Lbh, Protein LBH, Mus musculus [Q9CX60]

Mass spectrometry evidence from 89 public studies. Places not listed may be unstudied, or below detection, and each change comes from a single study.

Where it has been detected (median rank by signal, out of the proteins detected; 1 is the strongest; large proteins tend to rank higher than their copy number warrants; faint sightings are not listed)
  somatosensory cortex | no. 77 of 250 (1 study)
  mast cells | no. 780 of 6600 (1 study)
  pancreatic cancer cells | no. 1700 of 7100 (1 study)
  cardiac outflow tract | no. 1700 of 6200 (1 study)
  pancreas | no. 1500 of 4800 (2 studies, 1500 to 1600)
  cerebral cortex | no. 1800 of 7000 (3 studies, 1300 to 4000)
  C2C12 myoblasts | no. 990 of 1700 (1 study)
  peritoneal macrophages | no. 2100 of 6800 (1 study)
  primary myoblasts | no. 2000 of 6000 (1 study)
  ventral tegmental area | no. 1000 of 1700 (1 study)
  muscle stem cells | no. 2200 of 6900 (1 study)
  spinal cord stem cell cultures | no. 2500 of 7700 (1 study)
  hippocampus | no. 2500 of 6900 (4 studies, 1300 to 3900)
  hypothalamus | no. 2600 of 7100 (2 studies)
  mammary tumor cells | no. 1600 of 2700 (1 study)
  heart | no. 2100 of 4600 (11 studies, middle half 1900 to 2600)
  peritoneal exudate cells | no. 2300 of 4700 (1 study)
  lung | no. 3000 of 7900 (7 studies, 1200 to 4900)
  retina | no. 2300 of 4500 (2 studies, 2200 to 2400)
  spleen | no. 3200 of 8100 (7 studies, 2200 to 5700)
  glomerulus | no. 3100 of 7400 (2 studies, 2300 to 4000)
  brain | no. 3100 of 7100 (8 studies, middle half 2500 to 3500)
  right ventricle | no. 2600 of 4900 (1 study)
  NIH-3T3 cells | no. 3000 of 6200 (2 studies, 1900 to 4100)
  left ventricle | no. 2600 of 4800 (1 study)
  NCU10K cells | no. 2300 of 3600 (1 study)
  cortical neurons | no. 3100 of 5800 (2 studies, 2500 to 3600)
  splenic red pulp macrophages | no. 3300 of 6400 (1 study)
  embryonic fibroblasts | no. 3100 of 5500 (4 studies, 1700 to 3800)
  T cells | no. 3700 of 7400 (1 study)
  bone marrow pro/pre-B cells | no. 2800 of 4200 (1 study)
  MutuDC cells | no. 3500 of 6400 (1 study)
  cytotoxic T cells | no. 3100 of 5000 (1 study)
  lung fibroblasts | no. 3900 of 7100 (1 study)
  sciatic nerve | no. 3600 of 5800 (2 studies, 2300 to 4800)
  ovary | no. 4300 of 7900 (1 study)
  subcutaneous white adipose tissue | no. 4000 of 6900 (2 studies, 3300 to 4700)
  CD4+ T cells | no. 3800 of 6100 (1 study)
  nucleus accumbens | no. 3800 of 5400 (1 study)
  microglia | no. 4600 of 7700 (2 studies, 2700 to 6500)
  dorsal root ganglion | no. 5400 of 8800 (2 studies, 5300 to 5400)
  kidney glomerulus | no. 5400 of 8800 (1 study)
  fibroblasts | no. 5200 of 7900 (1 study)
  embryo head | no. 5100 of 7400 (1 study)
  gonadal white adipocytes | no. 5300 of 7600 (1 study)
  thalamus | no. 5800 of 8800 (1 study)

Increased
  primary B cells from mouse lymph nodes; activated vs naive: quantified only in Activated control (n=3)
  kidney of mice with hepatocyte-specific Uox deletion and control mice; liver-specific Uox knockout vs control: 2.6x (n=6)
  liver of mice; CDAHFD vs regular chow: 1.8x (n=6)
  liver of male C57BL/6 mice; CCl4 vs olive oil control: 1.7x (n=3)
  liver of mice; with gut microbiota vs germ-free, both fed echium oil diet: quantified only in MPF echium (n=5)
  NIH3T3 mouse fibroblast stable clones expressing human Erk1; day 3 vs day 1 after plating, Erk1 R84H: 2.1x (n=3)
  sciatic nerve of 4-week-old female mice; spared nerve injury vs sham surgery, 14 days after: 1.5x (n=5)
  spleen of C57BL/6J mice; 4 weeks vs 1 week of age: 2x (n=10)
  visceral white adipose tissue of adult male C57BL/6 mice; high-fat diet vs control diet: 3.2x (n=6)

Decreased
  tibial bone marrow of adult male C57BL/6JCrl mice; adenine-induced chronic kidney disease vs control diet, both vehicle-treated: 1.7x (n=5)
  CD8+ T cells from wild-type mice; CD3/CD28 stimulation for 48 h vs not stimulated, Foxk1 knockout: quantified only in KO unstimulated (n=4)
  cultured dorsal root ganglion explants of adult wild-type mice; oxaliplatin (50 uM, 48 h) vs vehicle: 1.6x (n=4)
  kidney of C57BL/6J mice; 4 weeks vs 1 week of age: quantified only in 1 week (n=10)
  liver of male C57BL/6 mice; NPLC0393 vs no NPLC0393, both with CCl4: 1.6x (n=3)
  cultured primary mouse mast cells; IgE and IL-33 vs untreated: 1.5x (n=4)
  MutuDC dendritic cell line from mouse; CpG vs mock: 2.9x (n=3)
  MutuDC dendritic cell line from mouse; bafilomycin A1 vs mock: 2x (n=3)
  primary hepatocytes isolated from liver of adult male C57BL/6NTac mice and 2D-cultured vs liver of adult male C57BL/6NTac mice; 24 h 2D culture of primary hepatocytes vs whole liver: quantified only in Liver (n=8)
  subcutaneous white adipose tissue of male C57BL/6J mice; cold (5 °C) vs thermoneutral (30 °C), 3 weeks: 1.6x (n=5)

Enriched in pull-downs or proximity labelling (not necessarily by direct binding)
  biotin-phenol proximity-labeled streptavidin pull-downs from AAV-infected primary mouse cortical neurons; APEX2-CDK3 proximity labeling vs control AAV: quantified only in APEX2-CDK3 (n=3)
  streptavidin pull-downs from striatum of adult mice with APEX2 expressed in dopaminergic neurons; APEX2 labeling vs APEX2-negative control: quantified only in Str APEX2 (n=4)

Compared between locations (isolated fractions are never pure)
  Mus musculus; isolated brain endothelial cells vs full brain tissue: quantified only in Full brain (n=4)
  Mus musculus; Lgr5-high cells vs Lgr5-low cells: 1.8x higher (n=12)
  Mus musculus; thymus vs spleen: 2.2x lower (n=3)

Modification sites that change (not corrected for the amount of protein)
  S63 phosphorylation (Q9CX60): mouse 3T3-L1 adipocytes differentiated in culture; chronic insulin vs untreated, both insulin-stimulated: 1.6x lower (n=4)
  S63 phosphorylation (Q9CX60): mouse 3T3-L1 adipocytes differentiated in culture; dexamethasone vs untreated, both insulin-stimulated: 2.1x lower (n=4)
  S63 phosphorylation (Q9CX60): mouse NIH3T3 cell clones stably expressing human Erk1; BVD-523 vs no inhibitor, Erk1 R84S, day 3: 2.3x lower (n=3)
  S63 phosphorylation (Q9CX60): mouse NMuMG mammary epithelial cells stably expressing the indicated construct; Fgfr2 lacking exon 18 vs full-length Fgfr2: 1.8x higher (n=4)